Toxoplasma gondii TGGT1_201390 Transmembrane protein

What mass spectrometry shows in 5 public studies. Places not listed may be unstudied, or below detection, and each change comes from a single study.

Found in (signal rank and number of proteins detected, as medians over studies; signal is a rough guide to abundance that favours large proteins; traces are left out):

- cultured cells [#380 of 2600 (1 study)]
- tachyzoites [#1800 of 4800 (2 studies, 690 to 2800)]

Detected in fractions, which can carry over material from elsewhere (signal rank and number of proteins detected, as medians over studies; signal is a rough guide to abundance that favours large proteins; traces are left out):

- tachyzoites, exosomes [#35 of 320 (1 study)]

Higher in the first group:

- Toxoplasma gondii infection vs uninfected — cultured human cells — quantified only in infected (n=6)
- Toxoplasma gondii infection vs uninfected — mitochondria enriched from cultured human cells — quantified only in infected (n=3)
- iron depletion (deferoxamine) vs control — Toxoplasma gondii GT1 tachyzoites purified from infected human foreskin fibroblast cultures — 1.7x (n=3)